Cpa2 – Carboxypeptidase A2, Rattus norvegicus

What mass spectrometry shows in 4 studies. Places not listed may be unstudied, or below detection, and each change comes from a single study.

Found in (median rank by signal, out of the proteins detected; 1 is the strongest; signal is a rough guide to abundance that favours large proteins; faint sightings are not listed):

intestinal fluid — no. 22 of 480 (1 study)
spleen — no. 1400 of 2600 (1 study)
neurointermediate lobe of pituitary — no. 3600 of 6800 (1 study)
INS-1E cells — no. 6900 of 10000 (1 study)